eif2s1a (Eukaryotic translation initiation factor 2 subunit 1), Danio rerio

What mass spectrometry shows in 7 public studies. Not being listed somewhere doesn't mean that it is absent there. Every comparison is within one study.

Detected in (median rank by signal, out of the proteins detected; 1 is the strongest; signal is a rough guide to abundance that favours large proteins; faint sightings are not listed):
PAC2 cells: no. 350 of 6400 (1 study)
larva: no. 890 of 1300 (1 study)
embryo: no. 1300 of 2700 (2 studies, 860 to 1800)
liver: no. 2500 of 5200 (1 study)
larval trunk: no. 2600 of 5700 (1 study)
atrium: no. 3300 of 5300 (1 study)

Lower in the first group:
zebrafish PAC2 embryonic cell line cultured cells | day 28 (late stationary phase) vs day 4 (early exponential phase) | 1.7-fold (n=3)
zebrafish PAC2 embryonic cell line cultured cells | day 18 (early stationary phase) vs day 7 (mid-exponential phase) | 1.6-fold (n=3)